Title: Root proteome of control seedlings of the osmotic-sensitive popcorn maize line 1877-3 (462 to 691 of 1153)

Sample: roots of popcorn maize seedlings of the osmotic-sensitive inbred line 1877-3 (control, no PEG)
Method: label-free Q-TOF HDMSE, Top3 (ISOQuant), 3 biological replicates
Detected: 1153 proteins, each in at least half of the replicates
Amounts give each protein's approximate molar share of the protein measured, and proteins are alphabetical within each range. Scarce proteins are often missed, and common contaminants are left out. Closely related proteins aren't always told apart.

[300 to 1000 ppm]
symbol,description
A0A804LVX2,KOW domain-containing protein
A0A804MEV0,Ras-related protein RABB1c
A0A804MR62,ATP synthase F1 complex delta/epsilon subunit N-terminal domain-containing protein
A0A804MVQ2,Patatin
A0A804N142,1-deoxy-D-xylulose-5-phosphate reductoisomerase
A0A804N5U7,Phytase
A0A804NLI1,6-phosphogluconate dehydrogenase_ decarboxylating
A0A804P944,J domain-containing protein
A0A804PS72,Gnk2-homologous domain-containing protein
A0A804Q8U7,alpha-amylase
A0A804QPK3,Ras-related protein RGP2
A0A804QV61,non-specific serine/threonine protein kinase
A0A804R6C0,NADH:ubiquinone oxidoreductase 30kDa subunit domain-containing protein
A0A804RB88,Tubulin--tyrosine ligase-like protein 12 SET-like domain-containing protein
A0A804UAX0,GST N-terminal domain-containing protein
ACT1,Actin-1
AMADH1A,Aldehyde dehydrogenase domain-containing protein
atp4,ATP synthase protein MI25
atp8,H(+)-transporting two-sector ATPase
CHIA,Endochitinase A
CYP71Z18,Zealexin A1 synthase
LIP,"Malate synthase, glyoxysomal"
LOC100191234,diaminopimelate epimerase
LOC100191301,Nitronate monooxygenase domain-containing protein
LOC100191469,Acyl-coenzyme A oxidase
LOC100191507,WPP domain-containing protein
LOC100191862,UDP-glucuronate decarboxylase
LOC100192017,aminodeoxychorismate lyase
LOC100192351,Asparagine synthetase [glutamine-hydrolyzing]
LOC100192522,Chitinase 1
LOC100192774,30S ribosomal protein S4_ chloroplastic
LOC100193000,Triosephosphate isomerase_ chloroplastic
LOC100193269,40S ribosomal protein S7
LOC100193491,Malate dehydrogenase
LOC100193556,Small ribosomal subunit protein uS7c
LOC100193813,Nuclear transport factor 2 (NTF2) family protein with RNA binding (RRM-RBD-RNP motifs) domain
LOC100193874,60S ribosomal protein L23
LOC100194026,Elongation factor Tu
LOC100194044,Small ribosomal subunit protein uS10 domain-containing protein
LOC100194128,Xylose isomerase
LOC100194138,Coatomer subunit gamma
LOC100194151,Cytochrome c1 1 heme protein mitochondrial
LOC100194265,40S ribosomal protein S16
LOC100194311,Proteasome subunit beta
LOC100194386,Shikimate O-hydroxycinnamoyltransferase
LOC100196928,Heat shock protein 90 kDa
LOC100216593,Eukaryotic translation initiation factor 3 subunit B
LOC100217047,Ras-related protein RABB1a
LOC100217223,Diaminopimelate decarboxylase
LOC100272302,inorganic diphosphatase
LOC100272402,proline--tRNA ligase
LOC100272522,Alkaline/neutral invertase
LOC100272769,26S protease regulatory subunit 7 homolog A
LOC100272867,Phosphomannomutase
LOC100272953,Isopropylmalate dehydrogenase-like domain-containing protein
LOC100273222,Ras-related protein RABE1c
LOC100273263,cinnamyl-alcohol dehydrogenase
LOC100273417,V-type proton ATPase subunit E3
LOC100273481,Alpha/beta hydrolase fold-3 domain-containing protein
LOC100273579,Phenylalanine ammonia-lyase
LOC100273658,Tubulin beta chain
LOC100273868,ATP citrate synthase
LOC100273881,Dolichyl-diphosphooligosaccharide--protein glycosyltransferase subunit 2
LOC100274092,Dolichyl-diphosphooligosaccharide--protein glycosyltransferase 48 kDa subunit
LOC100274119,Aspartate aminotransferase
LOC100274288,Beta-glucosidase 44
LOC100274392,Phenolic glucoside malonyltransferase 2
LOC100274443,26S proteasome non-ATPase regulatory subunit 1 homolog
LOC100274559,26S protease regulatory subunit 6A homolog A
LOC100274607,Beta-galactosidase
LOC100274928,MPN domain-containing protein
LOC100276245,Peroxidase
LOC100276755,Stress-response A/B barrel domain-containing protein UP3
LOC100279917,3-oxoacyl-[acyl-carrier-protein] synthase
LOC100280237,Ribonuclease
LOC100280242,Peptidase M1 family protein
LOC100280449,Pyrophosphate--fructose 6-phosphate 1-phosphotransferase subunit alpha
LOC100280459,Uncharacterized protein
LOC100280536,Protein DJ-1 homolog D
LOC100280631,Serpin domain-containing protein
LOC100280746,60S ribosomal protein L7a
LOC100281241,V-type proton ATPase subunit C
LOC100282128,Short chain alcohol dehydrogenase1
LOC100282281,Alpha/beta-Hydrolases superfamily protein
LOC100282341,Probable methylthioribulose-1-phosphate dehydratase
LOC100282444,Glycylpeptide N-tetradecanoyltransferase
LOC100282612,PCI domain-containing protein
LOC100282625,Aminotransferase class I/classII domain-containing protein
LOC100282690,NAD-dependent epimerase/dehydratase domain-containing protein
LOC100282835,Protein SRG1
LOC100282981,Glyceraldehyde-3-phosphate dehydrogenase
LOC100283288,3-dehydroquinate synthase
LOC100283365,HXXXD-type acyl-transferase family protein
LOC100283475,Peptidyl-prolyl cis-trans isomerase
LOC100283652,Gibberellin receptor GID1L2
LOC100283694,NAD(P)-linked oxidoreductase superfamily protein
LOC100283781,Peptidase C1A papain C-terminal domain-containing protein
LOC100283826,Cysteine protease 1
LOC100283841,Obg-like ATPase 1
LOC100283846,CBS domain protein
LOC100283878,Actin-7
LOC100283920,3-hydroxyisobutyryl-CoA hydrolase
LOC100283947,Calnexin
LOC100284304,Large ribosomal subunit protein uL6 alpha-beta domain-containing protein
LOC100284590,Patellin-5
LOC100284848,GDSL esterase/lipase
LOC100284902,Aconitase/3-isopropylmalate dehydratase large subunit alpha/beta/alpha domain-containing protein
LOC100285190,phosphoserine phosphatase
LOC100285259,Alpha-1_4 glucan phosphorylase
LOC100285285,Cytochrome P450 family 87 subfamily A polypeptide 6
LOC100285774,Oxysterol-binding protein-related protein 3B
LOC100285843,Glucosamine/galactosamine-6-phosphate isomerase domain-containing protein
LOC100381284,Serine/threonine-protein phosphatase
LOC100381530,T-complex protein 1 subunit delta
LOC100381804,WPP domain-containing protein
LOC100381933,E1 ubiquitin-activating enzyme
LOC100382413,Actin-interacting protein 1-2
LOC100382554,Benzoxazinone synthesis4
LOC100382650,3-hydroxyisobutyryl-CoA hydrolase
LOC100382805,Glucose-6-phosphate isomerase
LOC100382844,Gamma carbonic anhydrase 2 mitochondrial
LOC100383209,valine--tRNA ligase
LOC100383424,TIM-barrel signal transduction protein
LOC100383563,glycerophosphodiester phosphodiesterase
LOC100383847,2-oxoglutarate dehydrogenase_ mitochondrial
LOC100384351,Coatomer subunit alpha
LOC100384492,Tr-type G domain-containing protein
LOC100384840,Coatomer subunit beta
LOC100501088,GDSL esterase/lipase
LOC100501384,MA3 domain-containing protein
LOC100501719,Dihydrolipoyl dehydrogenase
LOC100502086,Tubulin beta chain
LOC100502273,Ras-related protein18A1
LOC100502295,phosphoribosylformylglycinamidine cyclo-ligase
LOC103629163,acetylornithine transaminase
LOC103630277,Importin N-terminal domain-containing protein
LOC103633334,ARM repeat superfamily protein
LOC103633813,UDP-glycosyltransferase 88A1
LOC103635817,Phosphoglycerate kinase
LOC103639126,Beta-adaptin-like protein
LOC103643291,14-3-3-like protein
LOC103643317,Aminopeptidase
LOC103644157,Aldehyde oxidase4
LOC103645845,UDP-glycosyltransferase 89B1
LOC103647355,leucine--tRNA ligase
LOC103647881,Peroxidase
LOC103649953,Importin subunit alpha
LOC103651223,Phosphotransferase
LOC103651348,glutamate synthase (NADH)
LOC103652724,Benzoxazinone synthesis3
LOC103653580,Peptidyl-prolyl cis-trans isomerase
LOC103653823,Proteasome subunit alpha type
LOC103654814,Coatomer subunit beta'
LOC118476033,Mitochondrial carnitine/acylcarnitine carrier-like protein
LOC118476174,Serine hydroxymethyltransferase
LOC541654,Oryzain alpha chain
LOC541795,Voltage-dependent anion channel protein1b
LOC541933,NAP1-related protein 2
LOC541990,glutathione transferase
LOC542026,Glutamate--cysteine ligase
LOC542048,Plasma membrane ATPase
LOC542144,Mitogen-activated protein kinase
LOC542159,UDP-D-apiose/UDP-D-xylose synthase 2
LOC542177,Pyruvate kinase
LOC542205,DANA2
LOC542230,Catalase
LOC542331,Malic enzyme
LOC542421,Calnexin homolog2
LOC542434,Aquaporin PIP1-2
LOC542520,Glutamine synthetase
LOC542588,Nucleosome assembly protein 1
LOC542599,Sugar phosphate transporter domain-containing protein
LOC542734,Glutathione S-transferase
LOC542740,glutathione transferase
LOC606410,Protein disulfide-isomerase
LOC606414,protein disulfide-isomerase
lox10,Lipoxygenase
LOX6,Lipoxygenase
nad7,NAD(P)H dehydrogenase subunit H
nfa104,Nucleosome/chromatin assembly factor A
NFR,NADH-cytochrome b5 reductase
PBC1_0,Proteasome subunit beta
PEP4,Phosphoenolpyruvate carboxylase 2
PER66,Peroxidase 66
PIP1-1,Aquaporin PIP1-1
PIP2-5,Aquaporin PIP2-5
PPDK1,"Pyruvate, phosphate dikinase 1, chloroplastic"
PURA,Adenylosuccinate synthetase_ chloroplastic
Q9ZT66,"Endo-1,3;1,4-beta-D-glucanase"
rf1-C1-g4,CCT-beta
RPL17,Large ribosomal subunit protein uL22
vdac2,Outer mitochondrial membrane protein porin
YPTM2,GTP-binding protein YPTM2
ZEAMMB73_Zm00001d003247,Malate synthase
ZEAMMB73_Zm00001d003265,Topoisomerase-like protein
ZEAMMB73_Zm00001d005090,Clathrin heavy chain
ZEAMMB73_Zm00001d005818,aldehyde dehydrogenase (NAD(+))
ZEAMMB73_Zm00001d007215,26S proteasome regulatory subunit 4 homolog A
ZEAMMB73_Zm00001d007757,RNA helicase
ZEAMMB73_Zm00001d008757,Eukaryotic translation initiation factor 3 subunit M
ZEAMMB73_Zm00001d010698,NAD(P)H dehydrogenase (quinone)
ZEAMMB73_Zm00001d013019,Mitochondrial Rho GTPase
ZEAMMB73_Zm00001d013223,aspartate-semialdehyde dehydrogenase
ZEAMMB73_Zm00001d014258,alanine transaminase
ZEAMMB73_Zm00001d014792,Shepherd-like1
ZEAMMB73_Zm00001d016659,Acetyl-coenzyme A synthetase
ZEAMMB73_Zm00001d018389,Transmembrane 9 superfamily member
ZEAMMB73_Zm00001d022513,Elongation factor 1-beta
ZEAMMB73_Zm00001d026501,Glutamine synthetase
ZEAMMB73_Zm00001d028102,Outer mitochondrial membrane protein porin
ZEAMMB73_Zm00001d029274,Peroxidase
ZEAMMB73_Zm00001d029582,3-oxo-Delta(45)-steroid 5-beta-reductase
ZEAMMB73_Zm00001d030199,Peroxidase
ZEAMMB73_Zm00001d030544,Glyoxylate reductase
ZEAMMB73_Zm00001d030694,Thaumatin-like protein
ZEAMMB73_Zm00001d034630,Leukotriene A-4 hydrolase-like protein
ZEAMMB73_Zm00001d038792,Phosphotransferase
ZEAMMB73_Zm00001d040702,Peroxidase
ZEAMMB73_Zm00001d041663,Jasmonate-induced protein
ZEAMMB73_Zm00001d044315,V-type proton ATPase subunit
ZEAMMB73_Zm00001d045911,Uncharacterized conserved protein (UCP030210)
ZEAMMB73_Zm00001d046676,tryptophan synthase
ZEAMMB73_Zm00001d046682,Glutaredoxin-dependent peroxiredoxin
ZEAMMB73_Zm00001d048102,Peptidase beta subunit
ZEAMMB73_Zm00001d048954,GDP-mannose 3_5-epimerase 2 isoform 1
ZEAMMB73_Zm00001d049059,Alcohol dehydrogenase 2
ZEAMMB73_Zm00001d049351,3-hydroxyacyl-[acyl-carrier-protein] dehydratase
ZEAMMB73_Zm00001d050344,Callose synthase 7
ZEAMMB73_Zm00001d051563,ornithine carbamoyltransferase
Zm00014a_009262,NAD-dependent epimerase/dehydratase domain-containing protein